**Nptxr, Neuronal pentraxin receptor, Rattus norvegicus [O35764]**

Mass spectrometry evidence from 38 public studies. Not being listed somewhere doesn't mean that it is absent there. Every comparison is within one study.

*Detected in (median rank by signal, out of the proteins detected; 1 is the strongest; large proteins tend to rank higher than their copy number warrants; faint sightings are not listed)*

cerebrospinal fluid  rank 180 of 730 (2 studies, 160 to 190)
cerebral cortex  rank 520 of 3900 (1 study)
lateral septum  rank 550 of 3800 (1 study)
C6 cells  rank 440 of 1300 (1 study)
medial amygdala  rank 880 of 4500 (1 study)
neocortex  rank 750 of 3300 (1 study)
neurointermediate lobe of pituitary  rank 1100 of 7400 (2 studies, 1000 to 1300)
medial prefrontal cortex  rank 1000 of 4500 (1 study)
hippocampus  rank 1000 of 4400 (9 studies, middle half 940 to 1100)
visual cortex  rank 760 of 1900 (1 study)
nucleus accumbens  rank 1700 of 5900 (2 studies, 840 to 2500)
frontal cortex  rank 1800 of 5800 (2 studies)
brain  rank 1400 of 3100 (6 studies, 760 to 1900)
cortical neurons  rank 2100 of 4700 (1 study)
spinal cord  rank 2500 of 6000 (2 studies, 1600 to 3300)
kidney  rank 2000 of 2900 (1 study)
cerebellum molecular layer  rank 3100 of 5100 (1 study)
INS-1E cells  rank 5100 of 10000 (1 study)

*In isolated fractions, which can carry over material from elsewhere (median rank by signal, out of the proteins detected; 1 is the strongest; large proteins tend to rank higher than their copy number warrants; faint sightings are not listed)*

cortical neurons, cell surface  rank 53 of 830 (1 study)
C6 cells, culture medium  rank 54 of 630 (1 study)
hippocampus, synaptosomes  rank 360 of 2100 (1 study)
brain, synaptic vesicles  rank 560 of 3200 (1 study)
cultured neurons, membranes  rank 670 of 2300 (1 study)
frontal cortex, synaptosomes  rank 1500 of 6700 (1 study)

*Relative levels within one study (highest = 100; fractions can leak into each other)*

fractions of INS-1E cells: membranes 100, whole 41, nucleus 31, cytoplasm 8

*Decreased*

thapsigargin 200 nM (16 h) vs untreated [rat INS-1E insulinoma cells]: 1.9× (n=2)
thapsigargin 200 nM (24 h) vs untreated [rat INS-1E insulinoma cells]: 2.1× (n=2)
palmitate 0.4 mM (24 h) vs untreated [rat INS-1E insulinoma cells]: 1.4× (n=2)
7-day myotubes vs undifferentiated myoblasts [membrane-enriched fraction of rat L6 myoblast cell line differentiated into myotubes]: 2.5× (n=3)

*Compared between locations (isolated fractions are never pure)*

cytoplasm vs total lysate [Rattus norvegicus INS-1E cells]: 6.7× lower (n=3)
membrane fraction vs total lysate [Rattus norvegicus INS-1E cells]: 1.8× higher (n=3)
liver vs brain [Rattus norvegicus]: 8.9× lower (n=8, technical repeats)